# Pseudomonas aeruginosa Small ribosomal subunit protein uS17 (rpsQ)

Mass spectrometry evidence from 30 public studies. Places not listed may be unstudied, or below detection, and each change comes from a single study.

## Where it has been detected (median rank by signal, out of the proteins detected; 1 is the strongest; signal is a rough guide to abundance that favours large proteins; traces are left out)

cultured cells (Pseudomonas aeruginosa with Pseudomonas phage WCHPA-P1) [#10 of 3400 (1 study)]
intracellular in epithelial cells (Pseudomonas aeruginosa with Homo sapiens) [#49 of 4200 (1 study)]
cultured cells (Pseudomonas aeruginosa with Pseudomonas phage phiKZ) [#52 of 3000 (2 studies, 34 to 70)]
cultured cells [#130 of 2300 (22 studies, middle half 66 to 190)]
pellicle biofilm [#1100 of 1800 (1 study)]

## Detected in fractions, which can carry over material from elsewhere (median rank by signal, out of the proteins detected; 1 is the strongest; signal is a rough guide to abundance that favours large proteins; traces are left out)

cultured cells, soluble fraction [#15 of 2200 (1 study)]
cultured cells, membranes [#42 of 3600 (1 study)]
cultured cells, extracellular vesicles [#140 of 1500 (2 studies, 64 to 220)]

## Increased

SsoPox W263I lactonase vs inactive SsoPox 5A8 [Pseudomonas aeruginosa PA14 cultures]: 2.4× (n=4)
SsoPox W263I plus GcL lactonases vs inactive SsoPox 5A8 [Pseudomonas aeruginosa PA14 cultures]: 2.3× (n=4)
nutrient-replete growth vs 48 h nitrogen starvation [Pseudomonas aeruginosa UCBPP-PA14 cells in MOPS minimal medium]: 3.3× (n=4)
10 µM D3 vs DMSO [Pseudomonas aeruginosa PAO1 cells]: 2.2× (n=4)

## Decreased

6 h vs 1 h of growth [Pseudomonas aeruginosa PA14 liquid cultures]: 2.3× (n=4)
10 h vs 1 h of growth [Pseudomonas aeruginosa PA14 liquid cultures]: 3.2× (n=4)